**Homo sapiens SIN3B, Paired amphipathic helix protein Sin3b**

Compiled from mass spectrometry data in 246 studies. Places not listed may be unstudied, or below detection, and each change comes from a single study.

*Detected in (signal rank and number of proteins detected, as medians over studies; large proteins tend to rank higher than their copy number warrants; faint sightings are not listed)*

colon cancer cells: rank 870 of 6100 (1 study)
iPSC-derived neural cells: rank 2100 of 8300 (1 study)
iPSC-derived dopaminergic neurons: rank 2200 of 8800 (1 study)
D283 Med cells: rank 2300 of 9600 (1 study)
HFFF-TERT fibroblasts (Homo sapiens with human cytomegalovirus): rank 1900 of 5800 (1 study)
SK-MEL-28 cells: rank 2900 of 11000 (1 study)
NBL-S cells: rank 1800 of 3900 (1 study)
fibroblasts (Homo sapiens with Human betaherpesvirus 5): rank 2300 of 6900 (1 study)
TIG-3 cells: rank 2300 of 6700 (1 study)
iPSC-derived neuronal cells: rank 2700 of 7600 (1 study)
cancer cell lines: rank 2600 of 6900 (2 studies, 1900 to 3300)
Ishikawa cells: rank 2700 of 6800 (1 study)
embryoid bodies: rank 2900 of 7200 (1 study)
LM2 cells: rank 2900 of 7400 (1 study)
kidney tubular epithelial cells: rank 3300 of 9200 (1 study)
HT-29 cells: rank 3100 of 7500 (3 studies, 3100 to 6100)
HFFF-TERT fibroblasts: rank 3000 of 6900 (2 studies, 2500 to 3500)
HFFF-TERT fibroblasts (Homo sapiens with Vaccinia virus): rank 3000 of 6900 (2 studies, 2700 to 3400)
SK-BR-3 cells: rank 2800 of 5700 (2 studies, 1700 to 3900)
BT-20 cells: rank 3300 of 8100 (1 study)
1321N1 cells: rank 3900 of 11000 (1 study)
giant cell tumor of bone cells: rank 3200 of 7000 (1 study)
BeWo b30 cells: rank 2200 of 3400 (1 study)
HEK293 Flp-In cells: rank 3500 of 8400 (1 study)
MD55A3 cells: rank 3300 of 7700 (1 study)
VCaP cells: rank 3200 of 7100 (1 study)
MNT-1 cells: rank 2300 of 3600 (1 study)
induced neurons: rank 3500 of 8100 (2 studies, 2000 to 5000)
MRC-5 cells: rank 3000 of 5900 (1 study)
iPSC-derived cortical neurons: rank 2700 of 4600 (1 study)
HFFF-TERT fibroblasts (Homo sapiens with Human betaherpesvirus 5): rank 3300 of 7000 (2 studies, 2400 to 4200)
cortical organoids: rank 3100 of 6100 (1 study)
Hs 578T cells: rank 3000 of 5500 (1 study)
osteosarcoma cells: rank 3400 of 7100 (1 study)
glioblastoma cells: rank 3800 of 8700 (2 studies)
MFM223 and MDA-MB-231 cells: rank 3400 of 6900 (1 study)
MRC-5 cells (Homo sapiens with Simian adenovirus Y25 with Severe acute respiratory syndrome coronavirus 2): rank 3100 of 5900 (1 study)
TT cells: rank 3700 of 8100 (1 study)
MDA-MB-231 cells: rank 3400 of 7000 (9 studies, middle half 3100 to 4100)
cancer-associated fibroblasts: rank 3300 of 6400 (1 study)
HMC3 cells: rank 3700 of 8100 (2 studies, 3400 to 4000)
KBM-7 cells: rank 3600 of 7500 (1 study)
NCI-H660 cells: rank 4100 of 9500 (1 study)
K029A cells: rank 3300 of 6300 (1 study)
urothelial cells (Homo sapiens with BK polyomavirus): rank 3700 of 7500 (1 study)
LNCaP AI cells: rank 3500 of 6700 (1 study)
RKO cells: rank 3600 of 7100 (4 studies, 2600 to 4300)
MDA-MB-231-LM2 cells: rank 3200 of 5600 (1 study)
KYSE-270 cells: rank 3900 of 8300 (1 study)
Jurkat cells: rank 3800 of 7700 (3 studies, 3700 to 6200)
LNCaP cells: rank 3700 of 7600 (2 studies, 3100 to 4400)
MDA-MB-468 cells: rank 3600 of 6700 (3 studies, 2900 to 3700)
urothelial cells: rank 3800 of 7500 (1 study)
MCF7 cells: rank 3700 of 7300 (8 studies, middle half 3400 to 3900)
OCI-Ly1 cells: rank 3900 of 7900 (1 study)
SU.86.86 cells: rank 3900 of 7900 (1 study)
Flp-In T-REx 293 cells: rank 4000 of 8300 (1 study)
T47D cells: rank 3500 of 6200 (2 studies, 2800 to 4200)
SCC13 cells: rank 2900 of 4400 (1 study)
Huh7 cells: rank 4100 of 8700 (4 studies, 2100 to 4600)
MEL202 R625G-DEG cells: rank 3900 of 7900 (1 study)
osteoblasts: rank 3700 of 7100 (1 study)
RC-K8 cells: rank 4000 of 7800 (1 study)
HFFF2 cells (Homo sapiens with Human betaherpesvirus 5): rank 3700 of 6800 (1 study)
OV231 cells: rank 3800 of 7200 (1 study)
iPSC-derived neurons: rank 4000 of 8100 (3 studies, 3700 to 5100)
tumor pericytes: rank 3400 of 5600 (1 study)
HT-1080 cells: rank 4200 of 8500 (2 studies, 4100 to 4300)
Merkel cell carcinoma xenograft tumor (Homo sapiens with Mus musculus): rank 4700 of 11000 (1 study)
renal proximal tubular epithelial cells: rank 4000 of 7500 (1 study)
SK-N-BE(2) cells (Homo sapiens with Human alphaherpesvirus 3): rank 3400 of 5600 (1 study)
HEK293 cells: rank 4100 of 8200 (13 studies, middle half 3400 to 5200)
T-ALL cells: rank 4000 of 7500 (1 study)
foreskin fibroblasts: rank 3900 of 7200 (1 study)
A673 cells: rank 3700 of 6300 (1 study)
GSC456 glioblastoma stem cells: rank 3900 of 7000 (1 study)
renal proximal tubular epithelial cells (Homo sapiens with BK polyomavirus): rank 4000 of 7500 (1 study)
neurons: rank 3500 of 5800 (1 study)
embryonic stem cells: rank 4500 of 9300 (2 studies, 3700 to 5300)
cerebral organoids: rank 4100 of 7500 (3 studies, 4000 to 5000)
bone marrow mesenchymal stem cells: rank 4000 of 7100 (1 study)
medulloblastoma tumor: rank 4300 of 8300 (1 study)
SK-N-BE(2) cells: rank 3500 of 5600 (1 study)
PSN1 cells: rank 4500 of 8900 (1 study)
A375 cells: rank 4400 of 8500 (2 studies, 4200 to 4600)
SH-SY5Y cells: rank 4500 of 9000 (6 studies, 3700 to 6300)
NALM-6 cells: rank 4300 of 8100 (1 study)
iPSC-derived astrocytes (Homo sapiens with JC polyomavirus): rank 4200 of 7600 (1 study)
HCT116 cells: rank 4100 of 7300 (8 studies, middle half 3700 to 4800)
pancreatic tumor: rank 4200 of 7600 (1 study)
LS180 cells: rank 5000 of 11000 (1 study)
COR-L24 cells: rank 4500 of 8500 (1 study)
MIA PaCa-2 cells: rank 3900 of 6500 (2 studies, 3700 to 4100)
KM12 cells: rank 4000 of 6700 (1 study)
CD4+ T cells: rank 4300 of 7700 (1 study)
HepG2 cells: rank 4400 of 8000 (6 studies, 3700 to 6600)
SaOS-2 cells: rank 4100 of 7000 (1 study)
THP-1 macrophages: rank 4100 of 7100 (1 study)
BT-549 cells: rank 4200 of 7200 (2 studies, 3700 to 4800)
double-positive cells: rank 3800 of 5800 (1 study)
HFFF2 cells: rank 4100 of 6700 (1 study)
fibroblasts (Homo sapiens with human cytomegalovirus): rank 4100 of 6600 (1 study)
fibroblasts: rank 4300 of 7300 (3 studies, 3700 to 4600)
OVCAR-3 cells: rank 4300 of 7300 (1 study)
MEG-01 cells: rank 4400 of 7400 (1 study)
medulloblastoma: rank 4500 of 7700 (2 studies, 4200 to 4700)
colorectal cancer organoids: rank 4100 of 6400 (1 study)
LP-1 cells: rank 4600 of 8100 (1 study)
cervical squamous cell carcinoma cells: rank 4100 of 6300 (1 study)
U-87 MG cells: rank 4500 of 7900 (2 studies, 4000 to 5100)
lung: rank 5100 of 9800 (2 studies, 4500 to 5700)
EBC-1 cells: rank 4300 of 7100 (1 study)
synovial membrane: rank 4300 of 7000 (1 study)
THP-1 macrophages (Homo sapiens with Vaccinia virus): rank 4400 of 7200 (1 study)
iPSC-derived cardiac cells: rank 4300 of 6800 (1 study)
JJN-3 cells: rank 4800 of 8400 (1 study)
iPSC-derived cardiomyocytes: rank 4800 of 8600 (2 studies, 3900 to 5800)
HEK293T cells: rank 4500 of 7400 (10 studies, middle half 3700 to 5500)
induced pluripotent stem cells: rank 4600 of 7800 (9 studies, middle half 3900 to 5200)
1BR3-hTERT cells: rank 4500 of 7400 (1 study)
mesenchymal stem cells: rank 4200 of 6300 (1 study)
ARPE-19 cells: rank 4800 of 8300 (1 study)
lentoid bodies: rank 4900 of 8700 (1 study)
telencephalic organoids: rank 4000 of 5900 (1 study)
neural stem cells: rank 4800 of 8400 (2 studies, 4300 to 5300)
U1 cells (Homo sapiens with Human immunodeficiency virus 1): rank 4200 of 6400 (1 study)
SW1990 cells: rank 4500 of 7000 (1 study)
Huh7 cells (Homo sapiens with Severe acute respiratory syndrome coronavirus 2): rank 4600 of 7600 (1 study)
pancreatic cancer cells: rank 4200 of 6300 (1 study)
SUM159PT cells: rank 4300 of 6400 (3 studies, 3700 to 4400)
U937 cells: rank 4300 of 6400 (1 study)
U2OS cells: rank 4600 of 7300 (4 studies, 3300 to 6900)
fibroblasts (Homo sapiens with Murine respirovirus): rank 4600 of 7300 (1 study)
valve interstitial cells: rank 4700 of 7600 (1 study)
NCI-H929 cells: rank 5000 of 8500 (1 study)
cultured breast cell line: rank 4500 of 6900 (1 study)
Huh7 cells (Homo sapiens with MERS coronavirus): rank 4500 of 6900 (1 study)
BT-474 cells: rank 4800 of 7700 (2 studies, 3500 to 6100)
glioma stem cells: rank 5000 of 8500 (2 studies, 4600 to 5500)
N/TERT-1 keratinocytes: rank 4500 of 6900 (1 study)
NB1 cells: rank 5000 of 8300 (2 studies, 4100 to 6000)
OPM-2 cells: rank 5000 of 8100 (1 study)
A549 cells: rank 4700 of 6900 (1 study)
GAMG cells: rank 4800 of 7400 (1 study)
HaCaT cells (Homo sapiens with Human alphaherpesvirus 1): rank 4600 of 6600 (1 study)
skin tumor: rank 4500 of 6500 (1 study)
MM.1S cells: rank 5100 of 8300 (1 study)
PC-3 cells: rank 5100 of 8300 (2 studies, 4100 to 6100)
retinal pigment epithelium: rank 4800 of 7100 (1 study)
293T cells (Homo sapiens with Severe acute respiratory syndrome coronavirus 2): rank 5000 of 7600 (1 study)
HaCaT cells: rank 5200 of 8400 (1 study)
293T cells: rank 5000 of 7600 (1 study)
hESC-derived organoids: rank 4900 of 7200 (1 study)
SEM cells: rank 5200 of 8100 (1 study)
K562 cells: rank 5200 of 8100 (3 studies, 2000 to 5700)
Flp-In 293 cells: rank 5100 of 7700 (1 study)
LPS141 cells: rank 5300 of 8200 (1 study)
HAP1 cells: rank 5400 of 8600 (3 studies, 4000 to 6100)
T-REx-293 cells: rank 5600 of 8900 (1 study)
WM239A cells: rank 5000 of 7200 (1 study)
NCI-H1975 cells: rank 5200 of 7900 (1 study)
melanoma cells: rank 5100 of 7400 (1 study)
gastric cancer cell lines: rank 5200 of 7500 (1 study)
SW480 cells: rank 5700 of 8800 (2 studies, 5500 to 5800)
H441 cells: rank 5300 of 7600 (1 study)
MAST109 cells: rank 5600 of 8700 (1 study)
SK-MEL-147 cells: rank 5400 of 8000 (1 study)
Mast97 cells: rank 5700 of 8700 (1 study)
KCNR cells: rank 5700 of 8700 (1 study)
lymphoma cell lines: rank 5900 of 9100 (1 study)
cultured cancer cells: rank 5700 of 8300 (1 study)
endothelial colony forming cells: rank 5800 of 8300 (1 study)
prostate cancer cells: rank 6200 of 9600 (1 study)
DLD-1 cells: rank 6100 of 9300 (2 studies, 5700 to 6600)
HUVEC: rank 5900 of 8500 (1 study)
A549 cells (Homo sapiens with Influenza A virus): rank 6100 of 8800 (2 studies, 6000 to 6300)
iPSC-derived macrophages: rank 6400 of 9100 (1 study)

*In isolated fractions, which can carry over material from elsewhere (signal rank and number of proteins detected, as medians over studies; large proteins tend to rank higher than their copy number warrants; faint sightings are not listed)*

RPE1 cells, chromatin: rank 1100 of 4600 (1 study)
HEK293 cells, chromatin: rank 1100 of 4500 (1 study)

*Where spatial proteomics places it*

nucleus: U2OS cells, NCI-H2009 cells, NCI-H727 cells, HEK293 cells, iNeurons
high-density nucleosol, including ribosome: MCF7 cells, U251 cells

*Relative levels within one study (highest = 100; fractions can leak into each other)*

biliary tract cancer cell lines 100, thyroid cancer cells 89, central nervous system cancer cell lines 79, urinary tract cancer cells 76, down to autonomic ganglia cancer cell lines 42
fractions of neural stem cells: nucleus 100, whole 29, cytosol 23

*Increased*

22Rv1 prostate cancer cells vs benign RWPE-1 cells, both in MEM [human 22Rv1 prostate cancer cells vs human RWPE-1 benign prostate epithelial cells]: 2.6× (n=3)
PTGES3 CRISPRi knockdown vs control sgRNA [human 22Rv1 prostate cancer cells expressing CRISPRi]: 1.6× (n=3)
BRAF-inhibitor-resistant A375R vs parental A375, both DMSO-treated [BRAF-inhibitor-resistant human A375R melanoma cells selected with PLX4032 vs human A375 melanoma cells]: 1.6× (n=4)
osteogenic induction for 14 days vs growth medium (day 0), mock control cells [human ASC/TERT1 adipose-derived mesenchymal stem cells carrying an empty vector]: quantified only in mock day 14 (n=3)
HSV-1 infection 36 h vs 0 h [human gingival fibroblasts cultured in vitro]: 2.2× (n=3)
HSV-1 infection 48 h vs 0 h [human gingival fibroblasts cultured in vitro]: 2.4× (n=3)
HSV-1 infection 72 h vs 0 h [human gingival fibroblasts cultured in vitro]: 3.3× (n=3)
MLN4924 (2 µM, 24 h) vs DMSO [human HEK293T cells]: 1.9× (n=3)
chronic heat stress 39 °C for 4 days vs 37 °C, Hsp90α knockout [human HEK293T cells]: 1.6× (n=3)
MG132 vs DMSO in complete medium [human HEK293T cells]: 1.6× (n=4)
MLN4924 vs DMSO in complete medium [human HEK293T cells]: 2.2× (n=4)
MLN4924 vs DMSO in cysteine-free medium [human HEK293T cells]: 1.6× (n=4)
HCMV infection (48 h) vs mock, in wild-type cells [human HFF-1 foreskin fibroblasts]: 1.9× (n=4)
HCMV infection (72 h) vs mock, in wild-type cells [human HFF-1 foreskin fibroblasts]: 1.9× (n=4)
MG132 (from 2 h after infection) vs no MG132, in vaccinia virus infection at 12 h [human HFFF-TERT fibroblasts]: 1.6× (n=3)
day 5 vs day 3 of doxycycline-induced NGN3 differentiation [human NGN3-inducible iPSC-derived neurons (NGN3m line) differentiated in culture]: 1.7× (n=3)
day 7 of differentiation vs day 0 iPSCs [human Ff-I01 iPSCs differentiated into hepatocyte-like cells in 2D culture]: 1.7× (n=3)
day 9 of differentiation vs day 0 iPSCs [human Ff-I01 iPSCs differentiated into hepatocyte-like cells in 2D culture]: 1.6× (n=3)
day 11 of differentiation vs day 0 iPSCs [human Ff-I01 iPSCs differentiated into hepatocyte-like cells in 2D culture]: 1.5× (n=3)
apical-out suspension culture vs Matrigel culture, both in differentiation medium for 6 days [human jejunal enteroids derived from adult stem cells]: 2.4× (n=4)
chronic BRAF-inhibitor resistant vs parental, both DMSO-treated [human K029A melanoma cells]: 1.5× (n=3)
LNCaP prostate cancer cells vs benign RWPE-1 cells, both in MEM [human LNCaP prostate cancer cells vs human RWPE-1 benign prostate epithelial cells]: 2.6× (n=3)
PC3 prostate cancer cells vs benign RWPE-1 cells, both in MEM [human PC3 prostate cancer cells vs human RWPE-1 benign prostate epithelial cells]: 2× (n=3)
10 µM TCBPA vs DMSO (8 days) [in vitro differentiated human SGBS adipocytes]: 1.9× (n=4)
differentiated vs undifferentiated, wild type [human SH-SY5Y neuroblastoma cells]: 2.1× (n=3)

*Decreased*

CR-1-31-B (10 nM, 36 h) vs DMSO [BRAF-inhibitor-resistant human A375R melanoma cells selected with PLX4032]: 1.6× (n=4)
EBV infection (4 days) vs uninfected [primary B cells isolated from human peripheral blood and cultured]: 1.4× (n=3)
EBV infection (7 days) vs uninfected [primary B cells isolated from human peripheral blood and cultured]: 1.4× (n=3)
EBV infection (14 days) vs uninfected [primary B cells isolated from human peripheral blood and cultured]: 1.4× (n=3)
menadione vs untreated [human DU145 prostate cancer cells]: 1.6× (n=4)
5 µM FRB44 vs untreated [patient-derived GNS166 glioma stem cells cultured as adherent neural stem cell cultures]: 2.4× (n=4)
5 µM FRB56 vs untreated [patient-derived GNS166 glioma stem cells cultured as adherent neural stem cell cultures]: 1.9× (n=4)
BI03058451 (1 µM, 24 h) vs DMSO [human HEK293 cells]: 1.3× (n=3)
MVA infection with cytosine arabinoside (18 h) vs mock-infected [human HFFF-TERT telomerase-immortalised foreskin fibroblasts]: 1.5× (n=2)
induced hepatocytes vs iPSCs, both control [induced hepatocytes differentiated from human iPSCs in culture vs human induced pluripotent stem cells]: 1.7× (n=5)
day 60 vs day 5 of maturation, cTnC D65A mutant [human iPSC-derived cardiomyocytes]: 3.7× (n=3)
palbociclib (7 days) vs DMSO, in serum-containing medium [human MDA-MB-231 breast cancer cells]: 1.4× (n=2)
palbociclib (7 days) vs DMSO, serum-free medium for the last 24 h [human MDA-MB-231 breast cancer cells]: 1.4× (n=3)
radioresistant vs parental (radiosensitive) [human MDA-MB-231 triple-negative breast cancer cells]: 1.5× (n=3)
wheldone (1 µM, 24 h) vs DMSO [human OV231 ovarian cancer cells]: 1.6× (n=3)
day 59 duct-like organoids vs day 13 pancreatic progenitors [pancreatic cells differentiated in vitro from human embryonic stem cell line HUES8]: 1.4× (n=3)
compound T (48 h) vs DMSO [human PC3 cells]: 1.6× (n=3)
day 3 vs day 0 of neuronal induction, 3D culture [human ReNcell neural stem cells differentiated into neurons]: 1.3× (n=2)
MVA infection (12 h) vs mock-infected (12 h) [PMA-differentiated human THP-1 macrophages]: 1.3× (n=2)
MVA infection with cytosine arabinoside (12 h) vs mock-infected (12 h) [PMA-differentiated human THP-1 macrophages]: 1.5× (n=2)
H2O2 (60 min) vs untreated [chromatin fraction of human U2OS cells]: 1.6× (n=4)

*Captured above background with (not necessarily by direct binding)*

ARNTL pull-down vs IgG, enzalutamide-resistant 42D cells [RIME pull-downs from human 42D enzalutamide-resistant prostate cancer cells]: quantified only in ARNTL 42D (n=4)
GFP-TAF2-IDR pull-down vs control pull-down [anti-GFP pull-downs from human cultured cells]: 2.4× (n=4)
BirA*-CAPAM pull-down vs BirA* alone [streptavidin BioID pull-downs from human HEK293 T-REx Flp-In cells]: quantified only in CAPAM bait (n=3)
BirA*-METTL3 (N-terminal) pull-down vs BirA* alone [streptavidin BioID pull-downs from human HEK293 T-REx Flp-In cells]: 2.3× (n=4)
BirA*-METTL3 (N-terminal) pull-down vs NLS-BirA* [streptavidin BioID pull-downs from human HEK293 T-REx Flp-In cells]: 2.7× (n=4)
HDAC1-FLAG pull-down vs control pull-down [anti-FLAG pull-downs from human HAP1 cells]: 1200× (n=3)
anti-IGF2BP3 pull-down vs control IgG, DMSO vehicle [anti-IGF2BP3 or control IgG immunoprecipitates from human HCT116 cells]: quantified only in IGF2BP3 DMSO (n=3)
anti-IGF2BP3 pull-down with RNase wash vs control IgG, DMSO vehicle [anti-IGF2BP3 or control IgG immunoprecipitates from human HCT116 cells]: quantified only in IGF2BP3 DMSO RNase (n=3)
BirA*Flag-tLT330 pull-down vs BirA*Flag alone [streptavidin pull-downs from human HEK293 cells]: 4.4× (n=3)
tLT330-BirA*Flag pull-down vs BirA*Flag alone [streptavidin pull-downs from human HEK293 cells]: 7.1× (n=3)
wild-type GATAD1 pull-down vs non-induced control [anti-FLAG pull-downs from human Flp-In T-REx HEK-293 cells expressing BirA-FLAG-GATAD1]: 6.4× (n=3)
GATAD1 S102P pull-down vs non-induced control [anti-FLAG pull-downs from human Flp-In T-REx HEK-293 cells expressing BirA-FLAG-GATAD1]: 6.4× (n=3)
GATAD1 S102D pull-down vs non-induced control [anti-FLAG pull-downs from human Flp-In T-REx HEK-293 cells expressing BirA-FLAG-GATAD1]: 5.7× (n=3)
GATAD1 S102A pull-down vs non-induced control [anti-FLAG pull-downs from human Flp-In T-REx HEK-293 cells expressing BirA-FLAG-GATAD1]: 6× (n=3)
Halo-SAP25 1-200 pull-down vs Halo alone [Halo-tag affinity purifications from transiently transfected human 293T cells]: quantified only in SAP25 1-200 (n=2)
Halo-SAP25 del110-119 pull-down vs Halo alone [Halo-tag affinity purifications from transiently transfected human 293T cells]: quantified only in SAP25 del110-119 (n=3)
Halo-SAP25 del21-40 pull-down vs Halo alone [Halo-tag affinity purifications from transiently transfected human 293T cells]: quantified only in SAP25 del21-40 (n=3)
BirA*-LSD1 pull-down vs BirA*-NLS [streptavidin pull-downs from human HEK293T cells transiently expressing BirA* fusion proteins]: 8.8× (n=3)
HDAC1-BirA* pull-down vs BirA*-NLS [streptavidin pull-downs from human HEK293T cells transiently expressing BirA* fusion proteins]: 23× (n=3)
BirA*-CoREST1 pull-down vs BirA*-NLS [streptavidin pull-downs from human HEK293T cells transiently expressing BirA* fusion proteins]: 12× (n=3)
BirA*-PHF21A pull-down vs BirA*-NLS [streptavidin pull-downs from human HEK293T cells transiently expressing BirA* fusion proteins]: 7.2× (n=3)
Myc-BirA*-PARP-7 proximity labeling vs GFP-PARP-7 control [NeutrAvidin pull-downs of biotinylated proteins from human HEK293T cells overexpressing PARP-7 fusion proteins]: quantified only in BirA*-PARP-7 (n=2)
ZBTB11-GFP pull-down vs GFP alone [anti-GFP chromatin pull-downs from human HEK293T cells with doxycycline-induced GFP-tagged protein]: quantified only in ZBTB11-GFP (n=2)
PSMA4-BirA* pull-down vs BirA* alone [streptavidin pull-downs from human HEK293T (Flp-In T-REx 293) cells with tetracycline-induced expression of the biotin ligase BirA*, grown with biotin]: 2.5× (n=4)
ARNTL pull-down vs IgG, cells in FBS [RIME pull-downs from human LNCaP prostate cancer cells]: quantified only in ARNTL FBS (n=4)
ARNTL pull-down vs IgG, cells treated with enzalutamide for 48 h [RIME pull-downs from human LNCaP prostate cancer cells]: quantified only in ARNTL enzalutamide (n=4)
ERα pull-down vs IgG, both dTRIM24-treated [RIME pull-downs from human MCF-7 cells]: quantified only in ER dTRIM24 (n=4)
anti-ER pull-down vs rabbit IgG, both DMSO-treated [RIME pull-downs from human MCF7 cells]: quantified only in ER DMSO (n=4)
anti-ER pull-down vs rabbit IgG, both Nutlin-treated [RIME pull-downs from human MCF7 cells]: quantified only in ER Nutlin (n=4)
anti-BAF155 pull-down vs rabbit IgG control [co-immunoprecipitations from nuclear fractions of human NCI-H660 cells]: quantified only in BAF155 H660 (n=3)
NS5 BioID vs negative control [BioID proximity-labelled proteins from human T-REx HEK293 cells]: 7× (n=4)
myc-BirA*-TLE1 proximity labelling vs myc-BirA* alone [streptavidin pull-downs from human U2OS cells expressing myc-BirA* constructs]: 2.7× (n=2)
SUMO2/3 pull-down vs IgG control pull-down, vehicle-treated [RIME chromatin pull-downs from human VCaP cells]: quantified only in SUMO DMSO vehicle (n=3)

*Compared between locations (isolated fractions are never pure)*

nucleus vs cytosol, resting cells [Homo sapiens CD4+ T cells]: 6.8× higher (n=3)
isolated cerebral vessels vs bulk cortical tissue [cortical brain tissue of healthy adult humans]: 6.9× higher (n=4)
fibroblasts vs iPSCs [Homo sapiens]: 1.4× lower (n=3)
nuclear fraction vs cytoplasmic fraction [Homo sapiens HEK293F cells]: quantified only in nucleus input (n=4)
HT-29 cells vs iPSCs [Homo sapiens]: 1.4× lower (n=3)
nucleus vs whole cell input [human neural stem cells]: 3.3× higher (n=4)
nucleus vs cytosol [human neural stem cells]: 4.2× higher (n=4)

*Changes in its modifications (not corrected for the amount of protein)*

S1003 phosphorylation (O75182): Salmonella infection (30 min) vs uninfected [human HCT116 cells]: 2× higher (n=3)
S1003 phosphorylation (O75182): Salmonella infection (2 h) vs uninfected [human HCT116 cells]: 1.8× higher (n=3)
S739 phosphorylation (O75182): 10% serum (10 min) vs untreated [human DLD-1 cells]: 18× lower (n=4)
T262 phosphorylation (O75182): bFGF (50 ng/ml, 5 min) vs PBS, both with DMSO pretreatment [human D425 medulloblastoma cells]: 1.4× lower (n=3)
T262 phosphorylation (O75182): MRTX1257 (24 h) vs DMSO [human NCI-H358 lung cancer cells]: 2× lower (n=4)
T262 phosphorylation (O75182): vvDD-IL2 vaccinia virus infection vs mock [human PANC-1 pancreatic carcinoma cells]: 2.1× lower (n=4)
T262 phosphorylation (O75182): copanlisib (24 h) vs vehicle control (24 h) [human pancreatic ductal adenocarcinoma cells]: 2.2× lower (n=3)
T262 phosphorylation (O75182): copanlisib plus subasumstat (24 h) vs vehicle control (24 h) [human pancreatic ductal adenocarcinoma cells]: 2.3× lower (n=3)